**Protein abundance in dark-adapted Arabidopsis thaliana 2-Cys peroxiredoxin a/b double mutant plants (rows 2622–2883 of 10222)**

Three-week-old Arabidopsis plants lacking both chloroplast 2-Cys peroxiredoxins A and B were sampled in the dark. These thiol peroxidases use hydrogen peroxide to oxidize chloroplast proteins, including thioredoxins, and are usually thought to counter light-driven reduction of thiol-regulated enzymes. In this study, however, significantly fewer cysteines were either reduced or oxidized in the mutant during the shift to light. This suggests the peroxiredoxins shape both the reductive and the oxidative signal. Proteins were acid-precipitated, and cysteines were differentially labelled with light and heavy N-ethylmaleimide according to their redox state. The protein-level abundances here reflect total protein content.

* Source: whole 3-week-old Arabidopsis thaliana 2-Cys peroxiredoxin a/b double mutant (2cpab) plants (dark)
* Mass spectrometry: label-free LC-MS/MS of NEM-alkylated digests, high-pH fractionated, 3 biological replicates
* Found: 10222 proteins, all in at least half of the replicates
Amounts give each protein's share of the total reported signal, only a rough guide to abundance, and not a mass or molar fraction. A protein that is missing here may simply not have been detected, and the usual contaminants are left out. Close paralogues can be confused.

| symbol | protein | share (ppm) |
| --- | --- | --- |
| OTP51 | Pentatricopeptide repeat-containing protein At2g15820, chloroplastic | 46 |
| F17O14.7 | AT3g08600/F17O14_7 | 46 |
| At2g22795 | Myb-like protein X | 46 |
| At2g41470 | Agamous-like MADS-box protein | 46 |
| ABC1K1 | Protein ACTIVITY OF BC1 COMPLEX KINASE 1, chloroplastic | 46 |
| MFC19.17 | RNI-like superfamily protein | 46 |
| AOX1A | Ubiquinol oxidase 1a, mitochondrial | 46 |
| MCCB | Methylcrotonoyl-CoA carboxylase beta chain, mitochondrial | 46 |
| VPS25 | Vacuolar protein sorting-associated protein 25 | 46 |
| At4g18460 | D-aminoacyl-tRNA deacylase | 46 |
| RH37 | DEAD-box ATP-dependent RNA helicase 37 | 46 |
| At5g24460 | RING-H2 zinc finger protein | 46 |
| At3g19800 | Large ribosomal RNA subunit accumulation protein YCED homolog 2, chloroplastic | 46 |
| At4g20840 | Berberine bridge enzyme-like 21 | 46 |
| TGD2 | Protein TRIGALACTOSYLDIACYLGLYCEROL 2, chloroplastic | 46 |
| T32B20.g | Tetratricopeptide repeat (TPR)-like superfamily protein | 46 |
| HTH | Protein HOTHEAD | 46 |
| At4g33625 | At4g33625 | 46 |
| AKR4C10 | Aldo-keto reductase family 4 member C10 | 46 |
| RHIP1 | RGS1-HXK1-interacting protein 1 | 46 |
| At1g26750 | Mitoc_mL59 domain-containing protein | 46 |
| CA1 | Carbonic anhydrase | 46 |
| ABCB26 | ABC transporter B family member 26, chloroplastic | 46 |
| ADF2 | Actin depolymerizing factor 2 | 46 |
| GRF12 | 14-3-3-like protein GF14 iota | 46 |
| AGD7 | ADP-ribosylation factor GTPase-activating protein AGD7 | 46 |
| GGT3 | Glutathione hydrolase 3 | 46 |
| SUN2 | SUN domain-containing protein 2 | 46 |
| NAC084 | NAC domain containing protein 84 | 46 |
| At3g61480 | Quinoprotein amine dehydrogenase, beta chain-like RIC1-like guanyl-nucleotide exchange factor | 46 |
| SKL2 | Probable inactive shikimate kinase like 2, chloroplastic | 46 |
| At4g18030 | Probable methyltransferase PMT14 | 46 |
| At3g10300 | Calcium-binding EF-hand family protein | 46 |
| At1g74640 | Alpha/beta-Hydrolases superfamily protein | 46 |
| At5g66550 | Maf-like protein | 46 |
| GPX5 | Probable glutathione peroxidase 5 | 46 |
| FUC95A | Alpha-L-fucosidase 2 | 46 |
| CRRSP55 | Cysteine-rich repeat secretory protein 55 | 46 |
| At2g37500 | Arginine biosynthesis bifunctional protein ArgJ, chloroplastic | 46 |
| GDI1 | Guanosine nucleotide diphosphate dissociation inhibitor 1 | 46 |
| PRF3 | Profilin-3 | 46 |
| ADNT1 | Mitochondrial adenine nucleotide transporter ADNT1 | 46 |
| At3g07010 | Pectate lyase | 46 |
| At1g44920 | T12C22.21 protein | 46 |
| A8MQW3 | AT2G21270 protein | 46 |
| At3g25545 | AT3g25550/MWL2_17 | 45 |
| WIN2 | Probable protein phosphatase 2C 59 | 45 |
| RFC1 | Replication factor C subunit 1 | 45 |
| PRAF1 | PH, RCC1 and FYVE domains-containing protein 1 | 45 |
| PUX8 | Plant UBX domain-containing protein 8 | 45 |
| DRP3A | Dynamin-related protein 3A | 45 |
| CXE4 | Probable carboxylesterase 4, mitochondrial | 45 |
| At1g36320 | At1g36320/F7F23_4 | 45 |
| PDK | [Pyruvate dehydrogenase (acetyl-transferring)] kinase, mitochondrial | 45 |
| FAHD1 | Oxaloacetate tautomerase FAHD1, mitochondrial | 45 |
| T12H20.10 | Phosphoenolpyruvate carboxylase family protein | 45 |
| SYP32 | Syntaxin of plants 32 | 45 |
| CTL1 | Chitinase-like protein 1 | 45 |
| At1g23100 | GroES-like family protein | 45 |
| YUP8H12.12 | At1g05270 | 45 |
| 5FCL | 5-formyltetrahydrofolate cyclo-ligase, mitochondrial | 45 |
| OVA5 | Lysine--tRNA ligase, chloroplastic/mitochondrial | 45 |
| At1g80270 | Pentatricopeptide repeat-containing protein At1g80270, mitochondrial | 45 |
| TIM23-2 | Mitochondrial import inner membrane translocase subunit TIM23-2 | 45 |
| ABCB19 | ABC transporter B family member 19 | 45 |
| OVA1 | Methionine--tRNA ligase, chloroplastic/mitochondrial | 45 |
| At1g06650 | 1-aminocyclopropane-1-carboxylate oxidase homolog 3 | 45 |
| APT3 | Adenine phosphoribosyltransferase 3 | 45 |
| AOC1 | Allene oxide cyclase 1, chloroplastic | 45 |
| DEGP5 | Protease Do-like 5, chloroplastic | 45 |
| CURT1C | Protein CURVATURE THYLAKOID 1C, chloroplastic | 45 |
| At5g18470 | Curculin-like (Mannose-binding) lectin family protein | 45 |
| BIR2 | Inactive LRR receptor-like serine/threonine-protein kinase BIR2 | 45 |
| ZEP | Zeaxanthin epoxidase, chloroplastic | 45 |
| FPGS2 | Folylpolyglutamate synthase | 45 |
| SRK2G | Serine/threonine-protein kinase SRK2G | 45 |
| At3g16760 | At3g16760 | 45 |
| SCYL2A | Kinase family with ARM repeat domain-containing protein | 45 |
| At5g15610 | Eukaryotic translation initiation factor 3 subunit M | 45 |
| FBA4 | Fructose-bisphosphate aldolase 4, cytosolic | 45 |
| IDH1 | Isocitrate dehydrogenase [NAD] regulatory subunit 1, mitochondrial | 45 |
| ABCB16 | ABC transporter B family member 16 | 45 |
| At5g37400 | DUF577 domain-containing protein | 45 |
| AT5G04520 | 3-oxoacyl-[acyl-carrier-protein] synthase-like protein | 45 |
| LYM3 | LysM domain-containing GPI-anchored protein 3 | 44 |
| At4g36680 | Small ribosomal subunit protein mL103 (rPPR7) | 44 |
| TUBB9 | Tubulin beta-9 chain | 44 |
| At1g30470 | SIT4 phosphatase-associated family protein | 44 |
| PXN | Peroxisomal nicotinamide adenine dinucleotide carrier | 44 |
| OST1A | Dolichyl-diphosphooligosaccharide--protein glycosyltransferase subunit 1A | 44 |
| RFC5 | Replication factor C subunit 5 | 44 |
| At1g65200 | Ubiquitin carboxyl-terminal hydrolase-related protein | 44 |
| HIPL1 | HIPL1 protein | 44 |
| PGL5 | Probable 6-phosphogluconolactonase 5 | 44 |
| MAF19.16 | At5g61220 | 44 |
| SKP1B | SKP1-like protein 1B | 44 |
| PRDA1 | Protein PEP-RELATED DEVELOPMENT ARRESTED 1, chloroplastic | 44 |
| UGD4 | UDP-glucose 6-dehydrogenase 4 | 44 |
| NHL10 | NDR1/HIN1-like protein 10 | 44 |
| ARFC1 | ADP-ribosylation factor C1 | 44 |
| MBF1B | Multiprotein-bridging factor 1b | 44 |
| TIM22-2 | Chloroplastic import inner membrane translocase subunit TIM22-2 | 44 |
| EXPA1 | Expansin-A1 | 44 |
| At4g36945 | PLC-like phosphodiesterases superfamily protein | 44 |
| LYSA2 | Diaminopimelate decarboxylase 2, chloroplastic | 44 |
| LIF2 | Heterogeneous nuclear ribonucleoprotein Q | 44 |
| At3g12130 | Zinc finger CCCH domain-containing protein 36 | 44 |
| At4g05150 | AT4g05150/C17L7_70 | 44 |
| MEE40 | Pentatricopeptide repeat-containing protein At3g53700, chloroplastic | 44 |
| RHF2A | RING-H2 group F2A | 44 |
| IGMT5 | Indole glucosinolate O-methyltransferase 5 | 44 |
| MSRA3 | Peptide methionine sulfoxide reductase A3 | 44 |
| At1g04430 | Probable methyltransferase PMT8 | 44 |
| TUBG1 | Tubulin gamma-1 chain | 44 |
| COG8 | Conserved oligomeric Golgi complex subunit 8 | 44 |
| VAMP727 | Vesicle-associated membrane protein 727 | 44 |
| CCR1 | Cinnamoyl-CoA reductase 1 | 44 |
| SH3P3 | SH3 domain-containing protein 3 | 44 |
| FOLB2 | Dihydroneopterin aldolase 2 | 44 |
| VLN2 | Villin-2 | 44 |
| RANBPM | Ran-binding protein M homolog | 44 |
| At4g26555 | peptidylprolyl isomerase | 44 |
| IGPS | Indole-3-glycerol phosphate synthase, chloroplastic | 44 |
| HER2 | AT5g63620/MBK5_9 | 44 |
| At2g46100 | At2g46100 | 44 |
| RABA1B | Ras-related protein RABA1b | 44 |
| At2g18630 | Transmembrane protein, putative (DUF677) | 43 |
| F22G10.8 | At1g53640/F22G10.8 | 43 |
| At2g37230 | Large ribosomal subunit protein mL102 (rPPR5) | 43 |
| At4g12340 | AT4g12340/T4C9_180 | 43 |
| CYP18-1 | Peptidyl-prolyl cis-trans isomerase CYP18-1 | 43 |
| WAVH2 | Probable E3 ubiquitin-protein ligase WAVH2 | 43 |
| PYD1 | Dihydropyrimidine dehydrogenase (NADP(+)), chloroplastic | 43 |
| At4g26860 | Pyridoxal phosphate homeostasis protein | 43 |
| AT5G15270 | RNA-binding KH domain-containing protein | 43 |
| CYP98A3 | Cytochrome P450 98A3 | 43 |
| RDP1 | Ribosome assembly factor mrt4 | 43 |
| F24G16.90 | Mitochondrial proton/calcium exchanger protein | 43 |
| PRS4 | Ribose-phosphate pyrophosphokinase 4 | 43 |
| FKBP17-2 | Peptidyl-prolyl cis-trans isomerase FKBP17-2, chloroplastic | 43 |
| At1g16740 | 50S ribosomal protein L20 | 43 |
| DAP1 | AT5g60160/f15l12_20 | 43 |
| SCL30 | Serine/arginine-rich SC35-like splicing factor SCL30 | 43 |
| AT1G42960 | Inner membrane localized protein | 43 |
| PSKR2 | Phytosulfokine receptor 2 | 43 |
| MAJ23.90 | AT5g10730/MAJ23_90 | 43 |
| LTP3 | Non-specific lipid-transfer protein 3 | 43 |
| RAD23A | Probable ubiquitin receptor RAD23a | 43 |
| PPDK | Pyruvate, phosphate dikinase 1, chloroplastic | 43 |
| At1g23430 | Peptidase C15, pyroglutamyl peptidase I-like protein | 43 |
| T12C14_30 | At3g62330 | 43 |
| WEB1 | Protein WEAK CHLOROPLAST MOVEMENT UNDER BLUE LIGHT 1 | 43 |
| MENB | 1,4-dihydroxy-2-naphthoyl-CoA synthase, peroxisomal | 43 |
| MRH10.6 | Gb|AAD20086.1 | 43 |
| PATL4 | Patellin-4 | 43 |
| DL4535W | AT4g17010/dl4535w | 43 |
| DJ1F | DJ-1 protein homolog F | 43 |
| At1g02150 | Pentatricopeptide repeat-containing protein At1g02150 | 43 |
| NUP98A | Nuclear pore complex protein NUP98A | 43 |
| CSY3 | Citrate synthase 3, peroxisomal | 43 |
| COR47 | Dehydrin COR47 | 43 |
| RAF24 | RAF-like serine/threonine-protein kinase 24 | 43 |
| IQD30 | Protein IQ-DOMAIN 30 | 43 |
| At1g29800 | RING/FYVE/PHD-type zinc finger family protein | 43 |
| At3g52990 | Pyruvate kinase | 43 |
| SYCO | Cysteine--tRNA ligase, chloroplastic/mitochondrial | 43 |
| AT3G62550 | Adenine nucleotide alpha hydrolases-like superfamily protein | 43 |
| ALY3 | THO complex subunit 4C | 43 |
| PNSB5 | Photosynthetic NDH subunit of subcomplex B 5, chloroplastic | 43 |
| TIC56 | Protein TIC 56, chloroplastic | 43 |
| FTSHI4 | Probable inactive ATP-dependent zinc metalloprotease FTSHI 4, chloroplastic | 43 |
| At4g18070 | AT4G18070 protein | 42 |
| KAS2 | 3-oxoacyl-[acyl-carrier-protein] synthase II, chloroplastic | 42 |
| NFD3 | Small ribosomal subunit protein uS11m | 42 |
| At1g52360 | Coatomer subunit beta' | 42 |
| FTSH11 | ATP-dependent zinc metalloprotease FTSH 11, chloroplastic/mitochondrial | 42 |
| PYR1 | Abscisic acid receptor PYR1 | 42 |
| UXS4 | UDP-glucuronic acid decarboxylase 4 | 42 |
| AT1G63290 | Ribulose-phosphate 3-epimerase | 42 |
| PUR7 | Phosphoribosylaminoimidazole-succinocarboxamide synthase, chloroplastic | 42 |
| ARC6 | Protein ACCUMULATION AND REPLICATION OF CHLOROPLASTS 6, chloroplastic | 42 |
| At3g20230 | AT3G20230 protein | 42 |
| AIR3 | Subtilisin-like protease SBT5.3 | 42 |
| NUDT20 | Nudix hydrolase 20, chloroplastic | 42 |
| GPP1 | (DL)-glycerol-3-phosphatase 1, mitochondrial | 42 |
| PURA1 | Transcription factor Pur-alpha 1 | 42 |
| SPS1 | Sucrose-phosphate synthase 1 | 42 |
| CYCLASE2 | Cyclase-like protein 2 | 42 |
| At1g24240 | At1g24240/F3I6_17 | 42 |
| At1g60770 | Large ribosomal subunit protein mL101 (rPPR4) | 42 |
| CTPA1 | Carboxyl-terminal-processing peptidase 1, chloroplastic | 42 |
| PYRE-F | Uridine 5'-monophosphate synthase | 42 |
| RPL9D | Large ribosomal subunit protein uL6x | 42 |
| GHR1 | LRR receptor-like serine/threonine-protein kinase GHR1 | 42 |
| At3g50520 | Phosphoglycerate mutase-like protein 4 | 42 |
| XTH27 | Probable xyloglucan endotransglucosylase/hydrolase protein 27 | 42 |
| DIT2-1 | Dicarboxylate transporter 2.1, chloroplastic | 42 |
| KEA1 | K(+) efflux antiporter 1, chloroplastic | 42 |
| At5g13200 | GEM-like protein 5 | 42 |
| At1g74260 | Probable phosphoribosylformylglycinamidine synthase, chloroplastic/mitochondrial | 42 |
| RABF1 | Ras-related protein RABF1 | 42 |
| ALB4 | ALBINO3-like protein 1, chloroplastic | 42 |
| TSBtype2 | Tryptophan synthase beta chain | 42 |
| UBL5 | Ubiquitin-like protein 5 | 42 |
| IPMS2 | 2-isopropylmalate synthase 2, chloroplastic | 42 |
| MLP28 | MLP-like protein 28 | 42 |
| AT1G03350 | BSD domain-containing protein | 42 |
| OTU2 | OVARIAN TUMOR DOMAIN-containing deubiquitinating enzyme 2 | 42 |
| At1g21630 | Calcium-binding EF hand family protein | 42 |
| BSK11 | Serine/threonine-protein kinase BSK | 42 |
| SPP2 | Probable sucrose-phosphatase 2 | 42 |
| At1g04900 | Protein arginine methyltransferase NDUFAF7 | 42 |
| RPL3B | Large ribosomal subunit protein uL3m | 42 |
| ACX2 | Acyl-coenzyme A oxidase 2, peroxisomal | 42 |
| FKBP17-1 | Peptidyl-prolyl cis-trans isomerase FKBP17-1, chloroplastic | 42 |
| SPI-1 | At1g71950 | 42 |
| RPL13AC | Large ribosomal subunit protein uL13x | 42 |
| At4g39880 | Large ribosomal subunit protein uL23m | 42 |
| RH22 | DEAD-box ATP-dependent RNA helicase 22 | 42 |
| At1g32220 | Uncharacterized protein At1g32220, chloroplastic | 42 |
| At1g51560 | Pyridoxamine 5'-phosphate oxidase family protein | 42 |
| ACLB-2 | ATP-citrate synthase beta chain protein 2 | 42 |
| At5g64430 | At5g64430 | 41 |
| RNS2 | Ribonuclease 2 | 41 |
| AT1G01630 | Polyphosphoinositide binding protein, putative | 41 |
| At1g35420 | Alpha/beta-Hydrolases superfamily protein | 41 |
| At1g66940 | non-specific serine/threonine protein kinase | 41 |
| EMB506 | Ankyrin repeat domain-containing protein EMB506, chloroplastic | 41 |
| At5g52190 | At5g52190 | 41 |
| At4g23620 | Ribosomal protein L25/Gln-tRNA synthetase, anti-codon-binding domain-containing protein | 41 |
| CXXS1 | Thioredoxin-like protein CXXS1 | 41 |
| ACLA-1 | ATP-citrate synthase alpha chain protein 1 | 41 |
| CYP22 | Peptidyl-prolyl cis-trans isomerase CYP22 | 41 |
| AOC4 | Allene oxide cyclase 4, chloroplastic | 41 |
| RPS9C | Small ribosomal subunit protein uS4y | 41 |
| ATR2 | NADPH--cytochrome P450 reductase | 41 |
| AT3G14920 | Peptide-N4-(N-acetyl-beta-glucosaminyl)asparagine amidase A protein | 41 |
| AT1G23180 | ARM repeat superfamily protein | 41 |
| AKHSDH1 | Bifunctional aspartokinase/homoserine dehydrogenase 1, chloroplastic | 41 |
| U2AF35A | Splicing factor U2af small subunit A | 41 |
| WLIM2B | LIM domain-containing protein WLIM2b | 41 |
| At1g77800 | PHD finger family protein | 41 |
| Mge2 | GrpE protein homolog 2, mitochondrial | 41 |
| PDIL1-6 | Protein disulfide isomerase-like 1-6 | 41 |
| MCU2 | Calcium uniporter protein 2, mitochondrial | 41 |
| At3g12800 | Peroxisomal 2,4-dienoyl-CoA reductase [(3E)-enoyl-CoA-producing] | 41 |
| WAV2 | Alpha/beta hydrolase domain-containing protein WAV2 | 41 |
| P4H2 | Prolyl 4-hydroxylase 2 | 41 |
| At1g29980 | DUF642 domain-containing protein | 41 |
| ARI2 | RBR-type E3 ubiquitin transferase | 41 |
| PFD3 | Prefoldin subunit 3 | 41 |
| BRN1 | RNA-binding protein BRN1 | 41 |
| PGDH2 | D-3-phosphoglycerate dehydrogenase 2, chloroplastic | 41 |
| MDC12.2 | Sec14p-like phosphatidylinositol transfer family protein | 41 |
| At1g07700 | Thioredoxin-like 4, chloroplastic | 41 |
| At5g12190 | Splicing factor 3B subunit 6-like protein | 41 |
| CSN7 | COP9 signalosome complex subunit 7 | 41 |
| At5g38830 | Cysteine--tRNA ligase 2, cytoplasmic | 41 |
| DEGP2 | Protease Do-like 2, chloroplastic | 41 |
| APF2 | Aspartyl protease family protein 2 | 41 |
| GER2 | Putative GDP-L-fucose synthase 2 | 41 |
| IQD5 | Protein IQ-DOMAIN 5 | 41 |